## ETFB, Electron transfer flavoprotein subunit beta, Bos taurus

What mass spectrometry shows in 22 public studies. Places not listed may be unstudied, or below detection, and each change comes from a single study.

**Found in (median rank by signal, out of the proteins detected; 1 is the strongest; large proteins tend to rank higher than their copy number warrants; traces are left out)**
kidney [no. 270 of 5200 (1 study)]
4-6 cell embryo [no. 200 of 1600 (1 study)]
liver [no. 160 of 720 (1 study)]
cumulus cells [no. 330 of 2100 (1 study)]
8-12 cell embryo [no. 290 of 1600 (1 study)]
rumen wall [no. 170 of 560 (1 study)]
testis [no. 480 of 4400 (1 study)]
MDBK cells [no. 420 of 3100 (1 study)]
sperm [no. 340 of 2100 (2 studies, 280 to 400)]
embryo [no. 320 of 1700 (1 study)]
MDBK cells (Bos taurus with Caprine alphaherpesvirus 1) [no. 430 of 3100 (1 study)]
arcuate nucleus [no. 540 of 4300 (1 study)]
blastocyst [no. 410 of 2000 (1 study)]
granulosa cells [no. 600 of 4100 (1 study)]
rumen epithelium [no. 510 of 3000 (1 study)]
myoblasts [no. 770 of 4800 (1 study)]
skeletal muscle [no. 360 of 940 (1 study)]
oocytes [no. 320 of 700 (2 studies)]
anterior pituitary [no. 740 of 3800 (1 study)]
longissimus thoracis muscle [no. 330 of 600 (1 study)]
submandibular gland [no. 800 of 3100 (1 study)]
corpus luteum [no. 800 of 1700 (1 study)]
milk somatic cells [no. 780 of 1500 (1 study)]

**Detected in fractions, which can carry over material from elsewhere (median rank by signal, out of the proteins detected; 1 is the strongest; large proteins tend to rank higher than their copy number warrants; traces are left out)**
heart, mitochondria [no. 100 of 3500 (1 study)]

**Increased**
estrous cycle day 8-12 vs day 5-7, in corpus luteum of German Fleckvieh dairy cows: 3.3-fold (n=8)
pregnancy month >7 vs month 1-2, in corpus luteum of German Fleckvieh dairy cows: 1.5-fold (n=8)
conventional differentiation medium vs undifferentiated myoblasts in myoblast medium, in primary bovine myoblast lines derived from skeletal muscle and expanded in culture: 2-fold (n=2)